# Rattus norvegicus PHD finger protein 12 (Phf12)

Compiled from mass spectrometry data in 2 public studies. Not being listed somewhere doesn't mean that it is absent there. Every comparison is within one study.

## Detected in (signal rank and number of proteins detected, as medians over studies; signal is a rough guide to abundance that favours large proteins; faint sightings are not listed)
INS-1E cells	no. 6700 of 10000 (1 study)

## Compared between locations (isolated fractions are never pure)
Rattus norvegicus INS-1E cells; membrane fraction vs total lysate: 2.3× higher (n=3)

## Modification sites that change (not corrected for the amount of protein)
S131 phosphorylation (F1LM99): differentiated rat L6 myotubes; hyperosmotic stress vs untreated: 1.8× lower (n=3)
S134 phosphorylation (F1LM99): differentiated rat L6 myotubes; hyperosmotic stress vs untreated: 1.8× lower (n=3)